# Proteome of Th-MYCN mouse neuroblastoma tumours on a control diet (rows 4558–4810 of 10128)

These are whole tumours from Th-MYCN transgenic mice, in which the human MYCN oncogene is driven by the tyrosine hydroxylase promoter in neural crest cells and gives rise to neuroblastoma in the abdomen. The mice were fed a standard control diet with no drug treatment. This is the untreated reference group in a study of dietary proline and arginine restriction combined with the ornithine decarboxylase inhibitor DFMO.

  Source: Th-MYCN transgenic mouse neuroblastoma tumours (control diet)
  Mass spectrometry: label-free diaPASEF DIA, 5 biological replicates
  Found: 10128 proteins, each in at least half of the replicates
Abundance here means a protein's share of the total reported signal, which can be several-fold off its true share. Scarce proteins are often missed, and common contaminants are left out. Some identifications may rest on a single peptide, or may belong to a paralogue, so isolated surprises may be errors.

rank,symbol,name,share (ppm),seen in
4558,Acox1,Peroxisomal acyl-coenzyme A oxidase 1,15,5/5
4559,Man2b1,Lysosomal alpha-mannosidase,15,5/5
4560,Nfkb1,Nuclear factor NF-kappa-B p105 subunit,15,5/5
4561,Mustn1,Musculoskeletal embryonic nuclear protein 1,15,5/5
4562,Slc12a9,Solute carrier family 12 member 9,15,5/5
4563,Tdg,G/T mismatch-specific thymine DNA glycosylase,15,5/5
4564,Yju2,Splicing factor YJU2,15,5/5
4565,Swap70,Switch-associated protein 70,15,5/5
4566,Gtf2a2,Transcription initiation factor IIA subunit 2,15,5/5
4567,Nsmce2,E3 SUMO-protein ligase NSE2,15,5/5
4568,Tprg1l,Tumor protein p63-regulated gene 1-like protein,15,5/5
4569,Rnf113a2,Ring finger protein 113A2,15,5/5
4570,Yif1b,Protein YIF1B,15,5/5
4571,Ccna2,Cyclin-A2,15,5/5
4572,Naa16,"N-alpha-acetyltransferase 16, NatA auxiliary subunit",15,5/5
4573,Prkag1,5'-AMP-activated protein kinase subunit gamma-1,15,5/5
4574,Stk4,Serine/threonine-protein kinase 4,15,5/5
4575,Apip,Methylthioribulose-1-phosphate dehydratase,15,5/5
4576,Pten,"Phosphatidylinositol 3,4,5-trisphosphate 3-phosphatase and dual-specificity protein phosphatase PTEN",15,5/5
4577,Clcn3,H(+)/Cl(-) exchange transporter 3,15,5/5
4578,Ica1,Islet cell autoantigen 1,15,5/5
4579,Tor1a,Torsin-1A,15,5/5
4580,Tapt1,Transmembrane anterior posterior transformation protein 1,15,5/5
4581,Pop4,Ribonuclease P protein subunit p29,15,5/5
4582,Lemd2,LEM domain-containing protein 2,15,5/5
4583,Q3U6N9,UPF0488 protein C8orf33 homolog,15,5/5
4584,Frmd4a,FERM domain-containing protein 4A,15,5/5
4585,Nedd1,Protein NEDD1,15,5/5
4586,Eml1,Echinoderm microtubule-associated protein-like 1,15,5/5
4587,Pcdha1,Protocadherin alpha 1,15,5/5
4588,Stau2,Double-stranded RNA-binding protein Staufen homolog 2,15,5/5
4589,Plcg2,"1-phosphatidylinositol 4,5-bisphosphate phosphodiesterase gamma-2",15,5/5
4590,Tfap4,Activator protein 4,15,5/5
4591,Ccs,Copper chaperone for superoxide dismutase,15,5/5
4592,Polr3h,DNA-directed RNA polymerase III subunit RPC8,15,5/5
4593,Rp2,Protein XRP2,15,5/5
4594,Prpf39,Pre-mRNA-processing factor 39,15,5/5
4595,Pml,Protein PML,15,5/5
4596,Papolg,Poly(A) polymerase gamma,15,5/5
4597,Eif2ak2,"Interferon-induced, double-stranded RNA-activated protein kinase",15,5/5
4598,Rere,Arginine-glutamic acid dipeptide repeats protein,15,5/5
4599,Rapgef1,CRK SH3-binding GNRP,15,5/5
4600,Tent4b,Terminal nucleotidyltransferase 4B,15,5/5
4601,Enpp4,Bis(5'-adenosyl)-triphosphatase enpp4,15,5/5
4602,Stmn3,Stathmin-3,15,5/5
4603,Abcc9,ATP-binding cassette sub-family C member 9,15,5/5
4604,Mthfsl,5-formyltetrahydrofolate cyclo-ligase,15,5/5
4605,Pts,6-pyruvoyl tetrahydrobiopterin synthase,15,5/5
4606,Serf2,Small EDRK-rich factor 2,15,5/5
4607,Sh3pxd2a,SH3 and PX domain-containing protein 2A,15,5/5
4608,St7,Suppressor of tumorigenicity 7 protein,15,5/5
4609,Rmnd5a,E3 ubiquitin-protein ligase RMND5A,15,5/5
4610,Ift172,Intraflagellar transport protein 172 homolog,15,5/5
4611,Otulin,Ubiquitin thioesterase otulin,15,5/5
4612,Rsrc2,Arginine/serine-rich coiled-coil protein 2,15,5/5
4613,Mtfr1l,Mitochondrial fission regulator 1-like,15,5/5
4614,Pmf1,Polyamine-modulated factor 1,15,5/5
4615,Msh3,DNA mismatch repair protein,15,5/5
4616,Ube2g2,Ubiquitin-conjugating enzyme E2 G2,15,5/5
4617,Maged1,Melanoma-associated antigen D1,15,5/5
4618,Ubxn4,UBX domain-containing protein 4,15,5/5
4619,Rmc1,Regulator of MON1-CCZ1 complex,15,5/5
4620,Cc2d1a,Coiled-coil and C2 domain-containing protein 1A,15,5/5
4621,Fnbp1,Formin-binding protein 1,15,5/5
4622,Smad4,Mothers against decapentaplegic homolog 4,15,5/5
4623,Sdcbp,Syntenin-1,15,5/5
4624,Htt,Huntingtin,14,5/5
4625,Q8K039,Uncharacterized protein KIAA1143 homolog,14,5/5
4626,Pf4,Platelet factor 4,14,5/5
4627,Ubac2,Ubiquitin-associated domain-containing protein 2,14,5/5
4628,Sgip1,SH3-containing GRB2-like protein 3-interacting protein 1,14,5/5
4629,Rbpms,RNA-binding protein with multiple splicing,14,5/5
4630,Bag4,BAG family molecular chaperone regulator 4,14,5/5
4631,Fcgrt,IgG receptor FcRn large subunit p51,14,5/5
4632,Mgst1,Microsomal glutathione S-transferase 1,14,5/5
4633,Med28,Mediator of RNA polymerase II transcription subunit 28,14,5/5
4634,Rap2b,Ras-related protein Rap-2b,14,5/5
4635,Rcbtb2,RCC1 and BTB domain-containing protein 2,14,5/5
4636,Nme7,Nucleoside diphosphate kinase homolog 7,14,5/5
4637,Brd9,Bromodomain-containing protein 9,14,5/5
4638,Pip5k1c,Phosphatidylinositol 4-phosphate 5-kinase type-1 gamma,14,5/5
4639,Txnrd3,Thioredoxin reductase 3,14,5/5
4640,Dab2ip,Disabled homolog 2-interacting protein,14,5/5
4641,Thap11,THAP domain-containing protein 11,14,5/5
4642,Ttc21b,Tetratricopeptide repeat protein 21B,14,5/5
4643,Cdh5,Cadherin-5,14,5/5
4644,Plvap,Plasmalemma vesicle-associated protein,14,5/5
4645,Lpin2,Phosphatidate phosphatase LPIN2,14,5/5
4646,Man2c1,Alpha-mannosidase 2C1,14,5/5
4647,Naglu,Alpha-N-acetylglucosaminidase,14,5/5
4648,Usp36,Ubiquitin carboxyl-terminal hydrolase 36,14,5/5
4649,Vav1,Proto-oncogene vav,14,5/5
4650,Pwwp3a,PWWP domain-containing DNA repair factor 3A,14,5/5
4651,Tacc2,"Transforming, acidic coiled-coil containing protein 2",14,5/5
4652,Zdhhc13,Palmitoyltransferase ZDHHC13,14,5/5
4653,Slc39a10,Zinc transporter ZIP10,14,5/5
4654,Celf6,CUGBP Elav-like family member 6,14,5/5
4655,Alkbh7,"Alpha-ketoglutarate-dependent dioxygenase alkB homolog 7, mitochondrial",14,5/5
4656,Ripk1,Receptor-interacting serine/threonine-protein kinase 1,14,5/5
4657,Bicd2,Protein bicaudal D homolog 2,14,5/5
4658,Ppp2r2d,Serine/threonine-protein phosphatase 2A 55 kDa regulatory subunit B delta isoform,14,5/5
4659,Nit1,Deaminated glutathione amidase,14,5/5
4660,Haus4,HAUS augmin-like complex subunit 4,14,5/5
4661,Brat1,Integrator complex assembly factor BRAT1,14,5/5
4662,Eva1c,Protein eva-1 homolog C,14,5/5
4663,Cela1,Chymotrypsin-like elastase family member 1,14,5/5
4664,Cpt1c,Palmitoyl thioesterase CPT1C,14,5/5
4665,Meaf6,Chromatin modification-related protein MEAF6,14,5/5
4666,Kmt2d,Histone-lysine N-methyltransferase 2D,14,5/5
4667,Casp1,Caspase-1,14,5/5
4668,Tnrc6a,Trinucleotide repeat-containing gene 6A protein,14,5/5
4669,Mblac1,Metallo-beta-lactamase domain-containing protein 1,14,5/5
4670,Tmem181a,Transmembrane protein 181A,14,5/5
4671,Nuf2,Kinetochore protein Nuf2,14,5/5
4672,Ripor1,Rho family-interacting cell polarization regulator 1,14,5/5
4673,Adam23,Disintegrin and metalloproteinase domain-containing protein 23,14,4/5
4674,Vps52,Vacuolar protein sorting-associated protein 52 homolog,14,5/5
4675,Xrcc4,DNA repair protein XRCC4,14,5/5
4676,Scly,Selenocysteine lyase,14,5/5
4677,Glb1,Beta-galactosidase,14,5/5
4678,Acsl6,Long-chain-fatty-acid--CoA ligase 6,14,5/5
4679,Tut4,Terminal uridylyltransferase 4,14,5/5
4680,Clk3,Dual specificity protein kinase CLK3,14,5/5
4681,Rras,Ras-related protein R-Ras,14,5/5
4682,Nbn,Nibrin,14,5/5
4683,Lrrc8c,Volume-regulated anion channel subunit LRRC8C,14,5/5
4684,Trim27,Zinc finger protein RFP,14,5/5
4685,Phf10,PHD finger protein 10,14,5/5
4686,Gpatch4,G patch domain-containing protein 4,14,5/5
4687,Pdia5,Protein disulfide-isomerase A5,14,5/5
4688,Slc29a4,Equilibrative nucleoside transporter 4,14,5/5
4689,Slc14a1,Urea transporter 1,14,5/5
4690,Vwa1,von Willebrand factor A domain-containing protein 1,14,5/5
4691,Gpr108,Protein GPR108,14,5/5
4692,Polrmt,"DNA-directed RNA polymerase, mitochondrial",14,5/5
4693,Rps6ka1,Ribosomal protein S6 kinase alpha-1,14,5/5
4694,Ttc7b,Tetratricopeptide repeat protein 7B,14,5/5
4695,Ehbp1,EH domain-binding protein 1,14,5/5
4696,Lrba,Lipopolysaccharide-responsive and beige-like anchor protein,14,5/5
4697,Cttnbp2nl,CTTNBP2 N-terminal-like protein,14,5/5
4698,Edem3,ER degradation-enhancing alpha-mannosidase-like protein 3,14,5/5
4699,Coq5,"2-methoxy-6-polyprenyl-1,4-benzoquinol methylase, mitochondrial",14,5/5
4700,Brd7,Bromodomain-containing protein 7,14,5/5
4701,Svbp,Small vasohibin-binding protein,14,5/5
4702,Il1rap,Interleukin-1 receptor accessory protein,14,5/5
4703,Slc37a4,"Solute carrier family 37 (glucose-6-phosphate transporter), member 4",14,5/5
4704,Tfcp2,Alpha-globin transcription factor CP2,14,5/5
4705,Arnt2,Aryl hydrocarbon receptor nuclear translocator 2,14,5/5
4706,Apod,Apolipoprotein D,14,5/5
4707,Q91WE4,UPF0729 protein C18orf32 homolog,14,5/5
4708,Ccdc93,Coiled-coil domain-containing protein 93,14,5/5
4709,Psmd10,26S proteasome non-ATPase regulatory subunit 10,14,5/5
4710,Cd81,CD81 antigen,14,5/5
4711,Cybc1,Cytochrome b-245 chaperone 1,14,5/5
4712,Mbd2,Methyl-CpG-binding domain protein 2,14,5/5
4713,Nelfe,Negative elongation factor E,14,5/5
4714,Abcd1,ATP-binding cassette sub-family D member 1,14,5/5
4715,Washc2,WASH complex subunit 2,14,5/5
4716,Q3TQI7,Splicing factor C9orf78 homolog,14,5/5
4717,Cmip,C-Maf-inducing protein,14,5/5
4718,Arb2a,Cotranscriptional regulator ARB2A,14,5/5
4719,Itgb3,Integrin beta-3,14,5/5
4720,Gng12,Guanine nucleotide-binding protein G(I)/G(S)/G(O) subunit gamma-12,14,5/5
4721,Hook1,Protein Hook homolog 1,14,5/5
4722,Fitm2,Acyl-coenzyme A diphosphatase FITM2,14,5/5
4723,Zc3h13,Zinc finger CCCH type containing 13,14,5/5
4724,Sap130,Histone deacetylase complex subunit SAP130,14,5/5
4725,Ndc1,Nucleoporin NDC1,14,5/5
4726,Snx15,Sorting nexin-15,14,5/5
4727,Hexim1,Protein HEXIM1,14,5/5
4728,Iqsec1,IQ motif and SEC7 domain-containing protein 1,14,5/5
4729,Golim4,Golgi integral membrane protein 4,14,5/5
4730,Emilin2,EMILIN-2,14,5/5
4731,Pcp4,Calmodulin regulator protein PCP4,14,5/5
4732,Zeb1,Zinc finger E-box-binding homeobox 1,14,5/5
4733,Mettl5,rRNA N(6)-adenosine-methyltransferase METTL5,14,5/5
4734,Rab32,Ras-related protein Rab-32,14,5/5
4735,Fam120b,Constitutive coactivator of peroxisome proliferator-activated receptor gamma,14,5/5
4736,Mfn1,Mitofusin-1,14,5/5
4737,Bin2,Bridging integrator 2,14,5/5
4738,Ccnyl1,Cyclin-Y-like protein 1,14,5/5
4739,Brcc3,Lys-63-specific deubiquitinase BRCC36,14,5/5
4740,Slc39a11,Zinc transporter ZIP11,14,5/5
4741,Glipr2,Golgi-associated plant pathogenesis-related protein 1,14,5/5
4742,Cog4,Conserved oligomeric Golgi complex subunit 4,14,5/5
4743,Wdr47,WD repeat-containing protein 47,14,5/5
4744,Gpm6a,Neuronal membrane glycoprotein M6-a,14,5/5
4745,Sdc1,Syndecan-1,14,5/5
4746,Taf8,Transcription initiation factor TFIID subunit 8,14,5/5
4747,Mtx3,Metaxin,14,5/5
4748,Slc39a7,Zinc transporter SLC39A7,14,5/5
4749,Tsen2,tRNA-splicing endonuclease subunit Sen2,14,5/5
4750,Wasf3,Actin-binding protein WASF3,14,5/5
4751,Itpr3,"Inositol 1,4,5-trisphosphate-gated calcium channel ITPR3",14,5/5
4752,Decr2,"Peroxisomal 2,4-dienoyl-CoA reductase [(3E)-enoyl-CoA-producing]",14,5/5
4753,Sqor,"Sulfide:quinone oxidoreductase, mitochondrial",14,5/5
4754,Ndel1,Nuclear distribution protein nudE-like 1,14,5/5
4755,Aldh1b1,"Aldehyde dehydrogenase X, mitochondrial",14,5/5
4756,Taf6l,TAF6-like RNA polymerase II p300/CBP-associated factor-associated factor 65 kDa subunit 6L,14,5/5
4757,Niban1,Protein Niban 1,14,5/5
4758,Phox2b,Paired mesoderm homeobox protein 2B,14,5/5
4759,Palld,Palladin,14,5/5
4760,Atat1,Alpha-tubulin N-acetyltransferase 1,14,5/5
4761,Igkv1-117,Immunoglobulin kappa variable 1-117,14,5/5
4762,Igf2bp1,Insulin-like growth factor 2 mRNA-binding protein 1,14,4/5
4763,Slc7a6,Y+L amino acid transporter 2,14,5/5
4764,Fsd1,Fibronectin type III and SPRY domain-containing protein 1,14,5/5
4765,Mtg1,Mitochondrial ribosome-associated GTPase 1,14,5/5
4766,Pank2,"Pantothenate kinase 2, mitochondrial",14,5/5
4767,Ptpra,Receptor-type tyrosine-protein phosphatase alpha,14,5/5
4768,L1cam,Neural cell adhesion molecule L1,14,5/5
4769,Med24,Mediator of RNA polymerase II transcription subunit 24,14,5/5
4770,Nkiras2,NF-kappa-B inhibitor-interacting Ras-like protein 2,14,5/5
4771,Mef2d,Myocyte-specific enhancer factor 2D,14,5/5
4772,Atg16l1,Autophagy-related protein 16-1,14,5/5
4773,Slc25a33,Solute carrier family 25 member 33,14,5/5
4774,Pfkfb3,"6-phosphofructo-2-kinase/fructose-2,6-biphosphatase 3",14,5/5
4775,Ccno,Cyclin-O,14,5/5
4776,Aars2,"Alanine--tRNA ligase, mitochondrial",14,5/5
4777,Egln1,Egl nine homolog 1,14,5/5
4778,Sumf2,Inactive C-alpha-formylglycine-generating enzyme 2,14,5/5
4779,Cmpk2,"UMP-CMP kinase 2, mitochondrial",14,5/5
4780,Dguok,"Deoxyguanosine kinase, mitochondrial",14,5/5
4781,Itpk1,Inositol-tetrakisphosphate 1-kinase,13,5/5
4782,Cdc123,Translation initiation factor eIF2 assembly protein,13,5/5
4783,Trabd,TraB domain-containing protein,13,5/5
4784,Angptl6,Angiopoietin-related protein 6,13,4/5
4785,Ppfia3,Liprin-alpha-3,13,5/5
4786,Pecam1,Platelet endothelial cell adhesion molecule,13,5/5
4787,Prnp,Major prion protein,13,5/5
4788,Hira,Protein HIRA,13,5/5
4789,H3-5/H3-3a,Histone H3.3C,13,5/5
4790,Srp54c,Signal recognition particle 54 kDa protein,13,5/5
4791,Rcor3,REST corepressor 3,13,5/5
4792,Phf14,PHD finger protein 14,13,5/5
4793,Yeats4,YEATS domain-containing protein 4,13,5/5
4794,Gramd4,GRAM domain-containing protein 4,13,5/5
4795,Gemin8,Gem-associated protein 8,13,5/5
4796,Ntpcr,Cancer-related nucleoside-triphosphatase homolog,13,5/5
4797,Hycc1,Hyccin,13,5/5
4798,Mrps14,Small ribosomal subunit protein uS14m,13,5/5
4799,Wdr91,WD repeat-containing protein 91,13,5/5
4800,Sugp2,SURP and G-patch domain-containing protein 2,13,5/5
4801,Foxj3,Forkhead box protein J3,13,5/5
4802,Aadacl4fm4,AADACL4 family member 4,13,4/5
4803,Tspan3,Tetraspanin-3,13,5/5
4804,Ddrgk1,DDRGK domain-containing protein 1,13,5/5
4805,Cspg4,Chondroitin sulfate proteoglycan 4,13,5/5
4806,Itgav,Integrin alpha-V,13,5/5
4807,Cntnap2,Contactin-associated protein-like 2,13,5/5
4808,Actr6,Actin-related protein 6,13,5/5
4809,Atpaf1,ATP synthase mitochondrial F1 complex assembly factor 1,13,5/5
4810,Map3k20,Mitogen-activated protein kinase kinase kinase 20,13,5/5